**PE 18:0_18:0**

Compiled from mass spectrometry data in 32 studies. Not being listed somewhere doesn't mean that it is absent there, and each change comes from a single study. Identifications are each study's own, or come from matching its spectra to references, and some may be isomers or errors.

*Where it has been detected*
• blood plasma (Homo sapiens): 4 studies
• liver (Mus musculus): 4 studies
• A549 cells (Homo sapiens): 2 studies
• MDA-MB-231 cells (Homo sapiens): 2 studies
• bone marrow-derived macrophages (Mus musculus): 2 studies
• aerial parts (Arabidopsis thaliana): 1 study
• skeletal muscle (Danio rerio): 1 study
• whole body (Haemonchus contortus): 1 study
• cerebrospinal fluid (Homo sapiens): 1 study
• A549 cells (Homo sapiens with Rickettsia parkeri): 1 study
• umbilical cord blood plasma (Homo sapiens): 1 study
• MCF-7 cells (Homo sapiens): 1 study
• T-47D cells (Homo sapiens): 1 study
• Hep3B cells (Homo sapiens): 1 study
• RCC4 cells (Homo sapiens): 1 study
• glioblastoma stem cells (Homo sapiens): 1 study
• bone marrow (Mus musculus): 1 study
• heart (Mus musculus): 1 study
• KPC cells (Mus musculus): 1 study
• liver tumor (Mus musculus): 1 study
• blood serum (Mus musculus): 1 study
• CD8+ T cells (Mus musculus): 1 study
• spleen (Myotis lucifugus): 1 study
• spleen (Myotis lucifugus with Pseudogymnoascus destructans): 1 study
• white adipose tissue (Myotis lucifugus): 1 study
• heart (Rattus norvegicus): 1 study

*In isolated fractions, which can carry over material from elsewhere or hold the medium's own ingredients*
• heart, mitochondria (Mus musculus): 1 study
• skeletal muscle, mitochondria (Mus musculus): 1 study

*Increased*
• acetylated LDL preload vs untreated — bone marrow-derived macrophages from male C57BL/6J mice — 1.8-fold (n=4)
• TLR3 ligand (48 h) vs untreated — bone marrow-derived macrophages from male C57BL/6J mice — 2.1-fold (n=4)
• TLR4 ligand (48 h) vs untreated — bone marrow-derived macrophages from male C57BL/6J mice — 1.7-fold (n=4)
• TLR7 ligand (48 h) vs untreated — bone marrow-derived macrophages from male C57BL/6J mice — 2-fold (n=4)
• TLR9 ligand (48 h) vs untreated — bone marrow-derived macrophages from male C57BL/6J mice — 1.8-fold (n=4)
• TLR3 ligand (24 h) vs untreated — bone marrow-derived macrophages differentiated in culture from C57BL/6J mice — 1.7-fold (n=4)
• TLR4 ligand (24 h) vs untreated — bone marrow-derived macrophages differentiated in culture from C57BL/6J mice — 1.6-fold (n=4)
• TLR7 ligand (24 h) vs untreated — bone marrow-derived macrophages differentiated in culture from C57BL/6J mice — 1.6-fold (n=4)
• TLR2 ligand (48 h) vs untreated — bone marrow-derived macrophages differentiated in culture from C57BL/6J mice — 1.6-fold (n=4); this study has 4 more such comparisons
• TLR2 ligand (48 h) vs untreated, wild type — bone marrow-derived macrophages from C57BL/6J mice — 1.5-fold (n=4)
• TLR3 ligand (48 h) vs untreated, wild type — bone marrow-derived macrophages from C57BL/6J mice — 1.6-fold (n=3)
• TLR4 ligand (48 h) vs untreated, wild type — bone marrow-derived macrophages from C57BL/6J mice — 1.8-fold (n=4)
• TLR3 ligand (48 h) vs untreated, TRIF knockout — bone marrow-derived macrophages from C57BL/6J mice — 1.6-fold (n=4)
• TLR4 ligand (48 h) vs untreated, TRIF knockout — bone marrow-derived macrophages from C57BL/6J mice — 1.6-fold (n=3)
• TLR3 ligand (48 h) vs untreated — bone marrow-derived macrophages from C57BL/6J mice — 1.8-fold (n=4)
• TLR4 ligand (48 h) vs untreated — bone marrow-derived macrophages from C57BL/6J mice — 1.7-fold (n=4)
• TLR7 ligand (48 h) vs untreated — bone marrow-derived macrophages from C57BL/6J mice — 1.9-fold (n=4)
• TLR9 ligand (48 h) vs untreated — bone marrow-derived macrophages from C57BL/6J mice — 1.6-fold (n=4)
• TLR4 ligand (48 h) vs untreated, in MyD88 knockout — bone marrow-derived macrophages from C57BL/6J mice — 1.8-fold (n=4)
• interferon-gamma vs untreated — bone marrow-derived macrophages from C57BL/6J mice, wild-type — 1.5-fold (n=4)
• TLR3 ligand vs untreated — bone marrow-derived macrophages from C57BL/6J mice, wild-type — 1.7-fold (n=4)
• TLR4 ligand vs untreated — bone marrow-derived macrophages from C57BL/6J mice, wild-type — 2.2-fold (n=4)
• TLR4 ligand plus interferon-gamma vs untreated — bone marrow-derived macrophages from C57BL/6J mice, wild-type — 2-fold (n=4)

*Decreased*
• TLR4 ligand (48 h) vs no ligand, both preloaded with acetylated LDL — bone marrow-derived macrophages from male C57BL/6J mice — 1.7-fold (n=4)
• oleic acid (24 h) vs basal medium, in PNPLA3(I148M) cells — human Hep3B cells expressing PNPLA3(I148M) — 1.6-fold (n=12)